**SCN9A – Sodium channel protein type 9 subunit alpha in Homo sapiens**

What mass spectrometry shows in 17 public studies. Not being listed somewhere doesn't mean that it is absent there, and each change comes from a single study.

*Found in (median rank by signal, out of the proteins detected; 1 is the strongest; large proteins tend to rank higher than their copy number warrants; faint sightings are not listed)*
- enteroids; #850 of 6300 (1 study)
- temporal lobe; #1500 of 3800 (1 study)
- midbrain organoids; #2000 of 6300 (1 study)
- heart left ventricle; #1300 of 2500 (1 study)
- cerebellum; #1700 of 3900 (1 study)
- frontal cortex; #1700 of 3700 (1 study)
- parietal cortex; #1800 of 3700 (1 study)
- brain; #2000 of 3800 (1 study)
- occipital cortex; #2100 of 3800 (1 study)
- BeWo b30 cells; #2200 of 3400 (1 study)
- iPSC-derived neurons; #3400 of 7500 (2 studies, 2200 to 4600)
- TIG-3 cells; #4500 of 6700 (1 study)
- SH-SY5Y cells; #6100 of 9400 (1 study)

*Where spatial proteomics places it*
- plasma membrane; iNeurons

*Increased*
- gefitinib-resistant HCC827/GR vs parental HCC827 — human HCC827 lung adenocarcinoma cells — quantified only in GR resistant (n=3)
- day 7 of neuronal induction vs undifferentiated iPSCs — human iPSC-derived cells carrying doxycycline-inducible NGN2, cultured feeder-free — quantified only in Day 7 neurons (n=3)
- day 14 of neuronal induction vs undifferentiated iPSCs — human iPSC-derived cells carrying doxycycline-inducible NGN2, cultured feeder-free — quantified only in Day 14 neurons (n=3)
- day 3 vs day 0 of neuronal induction, 3D culture — human ReNcell neural stem cells differentiated into neurons — 1.7x (n=2)
- day 8 vs day 0 of neuronal induction, 3D culture — human ReNcell neural stem cells differentiated into neurons — 2x (n=2)
- day 18 vs day 0 of neuronal induction, 3D culture — human ReNcell neural stem cells differentiated into neurons — 2.3x (n=2)
- differentiation for 10 days vs undifferentiated, wild type — human SH-SY5Y neuroblastoma cells — quantified only in WT differentiated 10 (n=3)

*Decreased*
- replicative senescent vs proliferative, both ATP-supplemented — NP-40-insoluble fraction of human IMR90 lung fibroblasts — 1.6x (n=4)
- hydrogen peroxide (2 h, lysed 24 h later) vs untreated — proliferative early-passage human IMR90 lung fibroblasts — 1.8x (n=3)
- day 3 of neuronal differentiation vs undifferentiated iPSCs — human KOLF2.1J iPSCs differentiated into neurons in culture — quantified only in day 0 (n=5)
- day 10 of neuronal differentiation vs undifferentiated iPSCs — human KOLF2.1J iPSCs differentiated into neurons in culture — 3.4x (n=5)
- HSV-1 (MOI 0.1, 5 days) vs mock infection — human iPSC-derived (KOLF2.1J) neurons differentiated for 21 days — 1.6x (n=3)
- HSV-1 (MOI 1, 5 days) vs mock infection — human iPSC-derived (KOLF2.1J) neurons differentiated for 21 days — 1.8x (n=3)

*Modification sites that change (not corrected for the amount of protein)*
- S538 phosphorylation (Q15858): 10% serum (10 min) vs untreated — human cardiac myocytes (HCM) in culture — 46x lower (n=4)